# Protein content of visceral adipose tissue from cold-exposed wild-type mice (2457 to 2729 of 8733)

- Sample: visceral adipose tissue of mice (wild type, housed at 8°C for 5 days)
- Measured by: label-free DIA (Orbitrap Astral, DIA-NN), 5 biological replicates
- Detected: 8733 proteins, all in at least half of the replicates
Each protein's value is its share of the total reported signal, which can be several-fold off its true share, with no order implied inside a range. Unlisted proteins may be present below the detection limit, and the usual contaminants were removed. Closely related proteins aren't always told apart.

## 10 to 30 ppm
gene,name
Abhd4,(Lyso)-N-acylphosphatidylethanolamine lipase
Abraxas2,BRISC complex subunit Abraxas 2
Acacb,Acetyl-CoA carboxylase 2
Actl6a,Actin-like protein 6A
Aldh1a2,Retinal dehydrogenase 2
Aldh1a3,Retinaldehyde dehydrogenase 3
Aldh8a1,2-aminomuconic semialdehyde dehydrogenase
Ambp,Protein AMBP
Api5,Apoptosis inhibitor 5
App,Amyloid-beta precursor protein
Arhgap17,Rho GTPase-activating protein 17
Arhgap29,Rho GTPase-activating protein 29
Armc6,Armadillo repeat-containing protein 6
Arpc1a,Actin-related protein 2/3 complex subunit 1A
Atp6ap1,V-type proton ATPase subunit S1
Atp9b,Probable phospholipid-transporting ATPase IIB
Atxn2l,Ataxin-2-like protein
B3glct,"Beta-1,3-glucosyltransferase"
Bag6,Large proline-rich protein BAG6
Bnip3,BCL2/adenovirus E1B 19 kDa protein-interacting protein 3
Bscl2,Seipin
Bst2,Bone marrow stromal antigen 2
Bub3,Mitotic checkpoint protein BUB3
Bzw2,eIF5-mimic protein 1
C1s1,Complement C1s-1 subcomponent
C6,Complement component C6
C8b,Complement component C8 beta chain
C8g,Complement component C8 gamma chain
Camk1,Calcium/calmodulin-dependent protein kinase type 1
Ccar2,Cell cycle and apoptosis regulator protein 2
Cd163,Scavenger receptor cysteine-rich type 1 protein M130
Cd34,Hematopoietic progenitor cell antigen CD34
Cd38,ADP-ribosyl cyclase/cyclic ADP-ribose hydrolase 1
Cd82,CD82 antigen
Cd93,Complement component C1q receptor
Celf1,CUGBP Elav-like family member 1
Cenpv,Centromere protein V
Ces2c,Acylcarnitine hydrolase
Ckap5,Cytoskeleton-associated protein 5
Clic5,Chloride intracellular channel protein 5
Clpx,"ATP-dependent clpX-like chaperone, mitochondrial"
Cnp,"2',3'-cyclic-nucleotide 3'-phosphodiesterase"
Cnpy2,Protein canopy homolog 2
Cnpy4,Protein canopy homolog 4
Crkl,Crk-like protein
Cttnbp2nl,CTTNBP2 N-terminal-like protein
Cyba,Cytochrome b-245 light chain
Cybc1,Cytochrome b-245 chaperone 1
Cyria,CYFIP-related Rac1 interactor A
Dab2ip,Disabled homolog 2-interacting protein
Daglb,Diacylglycerol lipase-beta
Dap3,Small ribosomal subunit protein mS29
Dcaf8,DDB1- and CUL4-associated factor 8
Dcakd,Dephospho-CoA kinase domain-containing protein
Dcxr,L-xylulose reductase
Ddrgk1,DDRGK domain-containing protein 1
Ddt,D-dopachrome decarboxylase
Ddx3x,ATP-dependent RNA helicase DDX3X
Dhrs3,Short-chain dehydrogenase/reductase 3
Diaph2,Protein diaphanous homolog 2
Dis3l2,DIS3-like exonuclease 2
Dnaja3,"DnaJ homolog subfamily A member 3, mitochondrial"
Dnajb6,DnaJ homolog subfamily B member 6
Dnajc19,Mitochondrial import inner membrane translocase subunit TIM14
Dnajc8,DnaJ homolog subfamily C member 8
Dtymk,Thymidylate kinase
Ecpas,Proteasome adapter and scaffold protein ECM29
Eif1ax,"Eukaryotic translation initiation factor 1A, X-chromosomal"
Eif2d,Eukaryotic translation initiation factor 2D
Eif3k,Eukaryotic translation initiation factor 3 subunit K
Emc3,ER membrane protein complex subunit 3
Eng,Endoglin
Enpp4,Bis(5'-adenosyl)-triphosphatase enpp4
Evl,Ena/VASP-like protein
Ewsr1,RNA-binding protein EWS
Exoc2,Exocyst complex component 2
Exoc4,Exocyst complex component 4
Fam98b,Protein FAM98B
Farp1,"FERM, ARHGEF and pleckstrin domain-containing protein 1"
Fbln2,Fibulin-2
Fer,Tyrosine-protein kinase Fer
Fkbp15,FK506-binding protein 15
Fmnl2,Formin-like protein 2
G3bp2,Ras GTPase-activating protein-binding protein 2
Gclm,Glutamate--cysteine ligase regulatory subunit
Gfm1,"Elongation factor G, mitochondrial"
Gga1,ADP-ribosylation factor-binding protein GGA1
Gga2,ADP-ribosylation factor-binding protein GGA2
Ggps1,Geranylgeranyl pyrophosphate synthase
Ghitm,Growth hormone-inducible transmembrane protein
Git2,ARF GTPase-activating protein GIT2
Glb1l2,Beta-galactosidase-1-like protein 2
Gm2a,Ganglioside GM2 activator
Gmpr2,GMP reductase 2
Golga2,Golgin subfamily A member 2
Gosr2,Golgi SNAP receptor complex member 2
Gpc1,Glypican-1
Gpld1,Phosphatidylinositol-glycan-specific phospholipase D
Gstm4,Glutathione S-transferase Mu 4
Hdac6,Protein deacetylase HDAC6
Hgd,"Homogentisate 1,2-dioxygenase"
Hgsnat,Heparan-alpha-glucosaminide N-acetyltransferase
Hint3,Adenosine 5'-monophosphoramidase HINT3
Hk3,Hexokinase-3
Hnrnpul1,Heterogeneous nuclear ribonucleoprotein U-like protein 1
Hspa14,Heat shock 70 kDa protein 14
Hspa4l,Heat shock 70 kDa protein 4L
Icam2,Intercellular adhesion molecule 2
Ier3ip1,Immediate early response 3-interacting protein 1
Ifi204,Interferon-activable protein 204
Ilvbl,2-hydroxyacyl-CoA lyase 2
Irgm1,Immunity-related GTPase family M protein 1
Itm2b,Integral membrane protein 2B
Itpa,Inosine triphosphate pyrophosphatase
Jag1,Protein jagged-1
Khdrbs3,"KH domain-containing, RNA-binding, signal transduction-associated protein 3"
Kif13a,Kinesin-like protein KIF13A
Kif1b,Kinesin-like protein KIF1B
Klc4,Kinesin light chain 4
Klhdc7a,Kelch domain-containing protein 7A
Kpna3,Importin subunit alpha-4
Kpna6,Importin subunit alpha-7
Kyat3,Kynurenine--oxoglutarate transaminase 3
Lamtor1,Ragulator complex protein LAMTOR1
Lmf1,Lipase maturation factor 1
Lmf2,Lipase maturation factor 2
Lrrc47,Leucine-rich repeat-containing protein 47
Lypla2,Acyl-protein thioesterase 2
Lyplal1,Lysophospholipase-like protein 1
Man2a2,Alpha-mannosidase 2x
Map1b,Microtubule-associated protein 1B
Map3k20,Mitogen-activated protein kinase kinase kinase 20
Mapk9,Mitogen-activated protein kinase 9
Mcur1,Mitochondrial calcium uniporter regulator 1
Mfap2,Microfibrillar-associated protein 2
Mfap4,Microfibril-associated glycoprotein 4
Mfap5,Microfibrillar-associated protein 5
Mif4gd,MIF4G domain-containing protein
Mix23,Protein MIX23
Mmab,Corrinoid adenosyltransferase MMAB
Mob4,MOB-like protein phocein
Mpeg1,Macrophage-expressed gene 1 protein
Mpp7,MAGUK p55 subfamily member 7
Mrpl37,Large ribosomal subunit protein mL37
Mrpl41,Large ribosomal subunit protein mL41
Mrps27,Small ribosomal subunit protein mS27
Mtmr6,"Phosphatidylinositol-3,5-bisphosphate 3-phosphatase MTMR6"
Mtor,Serine/threonine-protein kinase mTOR
Mtpn,Myotrophin
Mttp,Microsomal triglyceride transfer protein large subunit
Nat2,Arylamine N-acetyltransferase 2
Ndufaf2,NADH dehydrogenase [ubiquinone] 1 alpha subcomplex assembly factor 2
Necap2,Adaptin ear-binding coat-associated protein 2
Nf1,Neurofibromin
Ngly1,Peptide-N(4)-(N-acetyl-beta-glucosaminyl)asparagine amidase
Nme3,Nucleoside diphosphate kinase 3
Nme7,Nucleoside diphosphate kinase homolog 7
Nrbp2,Nuclear receptor-binding protein 2
Nsfl1c,NSFL1 cofactor p47
Nsun6,tRNA (cytosine(72)-C(5))-methyltransferase NSUN6
Nt5c2,Cytosolic purine 5'-nucleotidase
Ociad1,OCIA domain-containing protein 1
Pacs1,Phosphofurin acidic cluster sorting protein 1
Pals2,Protein PALS2
Pam16,Mitochondrial import inner membrane translocase subunit TIM16
Papln,Papilin
Parp1,Poly [ADP-ribose] polymerase 1
Pck2,"Phosphoenolpyruvate carboxykinase [GTP], mitochondrial"
Pcyt2,Ethanolamine-phosphate cytidylyltransferase
Pdlim7,PDZ and LIM domain protein 7
Pds5b,Sister chromatid cohesion protein PDS5 homolog B
Pex11b,Peroxisomal membrane protein 11B
Phldb1,Pleckstrin homology-like domain family B member 1
Pigk,GPI-anchor transamidase
Pin1,Peptidyl-prolyl cis-trans isomerase NIMA-interacting 1
Pip4k2c,Phosphatidylinositol 5-phosphate 4-kinase type-2 gamma
Pkp2,Plakophilin-2
Plbd1,Phospholipase B-like 1
Plcg2,"1-phosphatidylinositol 4,5-bisphosphate phosphodiesterase gamma-2"
Plekhf2,Pleckstrin homology domain-containing family F member 2
Pnpo,Pyridoxine-5'-phosphate oxidase
Poldip2,Polymerase delta-interacting protein 2
Ppil1,Peptidyl-prolyl cis-trans isomerase-like 1
Ppp1cc,Serine/threonine-protein phosphatase PP1-gamma catalytic subunit
Ppp1r12a,Protein phosphatase 1 regulatory subunit 12A
Prkaa1,5'-AMP-activated protein kinase catalytic subunit alpha-1
Psmd10,26S proteasome non-ATPase regulatory subunit 10
Psmf1,Proteasome inhibitor PI31 subunit
Ptdss2,Phosphatidylserine synthase 2
Pter,N-acetyltaurine hydrolase
Ptk2,Focal adhesion kinase 1
Ptpmt1,Phosphatidylglycerophosphatase and protein-tyrosine phosphatase 1
Ptpn1,Tyrosine-protein phosphatase non-receptor type 1
Ptpn9,Tyrosine-protein phosphatase non-receptor type 9
Pygm,"Glycogen phosphorylase, muscle form"
Pym1,Partner of Y14 and mago
Qsox2,Sulfhydryl oxidase 2
Rabac1,Prenylated Rab acceptor protein 1
Rangap1,Ran GTPase-activating protein 1
Rdh14,Retinol dehydrogenase 14
Retreg3,Reticulophagy regulator 3
Rgl1,Ral guanine nucleotide dissociation stimulator-like 1
Rigi,Antiviral innate immune response receptor RIG-I
Rpl36,Large ribosomal subunit protein eL36
Rpl36a,Large ribosomal subunit protein eL42
S100a4,Protein S100-A4
Saa4,Serum amyloid A-4 protein
Selenos,Selenoprotein S
Septin5,Septin-5
Setd7,Histone-lysine N-methyltransferase SETD7
Sf1,Splicing factor 1
Sf3a1,Splicing factor 3A subunit 1
Sh3kbp1,SH3 domain-containing kinase-binding protein 1
Shmt2,"Serine hydroxymethyltransferase, mitochondrial"
Skic8,Superkiller complex protein 8
Slc12a4,Solute carrier family 12 member 4
Slc12a9,Solute carrier family 12 member 9
Slc25a19,Mitochondrial thiamine pyrophosphate carrier
Slc25a35,Solute carrier family 25 member 35
Slc44a2,Choline transporter-like protein 2
Slc7a6os,Probable RNA polymerase II nuclear localization protein SLC7A6OS
Slco2b1,Solute carrier organic anion transporter family member 2B1
Slfn5,Schlafen family member 5
Smarcc2,SWI/SNF complex subunit SMARCC2
Smc1a,Structural maintenance of chromosomes protein 1A
Smpd4,Sphingomyelin phosphodiesterase 4
Snrpa1,U2 small nuclear ribonucleoprotein A'
Snx27,Sorting nexin-27
Spcs3,Signal peptidase complex subunit 3
Srgap2,SLIT-ROBO Rho GTPase-activating protein 2
Srp14,Signal recognition particle 14 kDa protein
Srsf10,Serine/arginine-rich splicing factor 10
Stk10,Serine/threonine-protein kinase 10
Strn4,Striatin-4
Stx5,Syntaxin-5
Stx8,Syntaxin-8
Supt6h,Transcription elongation factor SPT6
Taco1,Translational activator of cytochrome c oxidase 1
Tanc1,Protein TANC1
Tap1,Antigen peptide transporter 1
Tbcc,Tubulin-specific chaperone C
Tcerg1,Transcription elongation regulator 1
Tenm4,Teneurin-4
Thbd,Thrombomodulin
Tmem126a,Transmembrane protein 126A
Tmem245,Transmembrane protein 245
Tmem65,Transmembrane protein 65
Tmx2,Thioredoxin-related transmembrane protein 2
Tomm22,Mitochondrial import receptor subunit TOM22 homolog
Tor1b,Torsin-1B
Tpm1,Tropomyosin alpha-1 chain
Tpm4,Tropomyosin alpha-4 chain
Tradd,Tumor necrosis factor receptor type 1-associated DEATH domain protein
Trim14,Tripartite motif-containing protein 14
Trim25,E3 ubiquitin/ISG15 ligase TRIM25
Trp53i11,Tumor protein p53-inducible protein 11
Tsfm,"Elongation factor Ts, mitochondrial"
U2af1,Splicing factor U2AF 35 kDa subunit
Uba5,Ubiquitin-like modifier-activating enzyme 5
Uba6,Ubiquitin-like modifier-activating enzyme 6
Ube2z,Ubiquitin-conjugating enzyme E2 Z
Ubl5,Ubiquitin-like protein 5
Ubxn2b,UBX domain-containing protein 2B
Uchl5,Ubiquitin carboxyl-terminal hydrolase isozyme L5
Vcam1,Vascular cell adhesion protein 1
Vma21,Vacuolar ATPase assembly integral membrane protein Vma21
Vnn1,Pantetheinase
Vps33a,Vacuolar protein sorting-associated protein 33A
Wdr13,WD repeat-containing protein 13
Wnk1,Serine/threonine-protein kinase WNK1
Xpnpep3,Xaa-Pro aminopeptidase 3
Yy1,Transcriptional repressor protein YY1
Zc3hav1,Zinc finger CCCH-type antiviral protein 1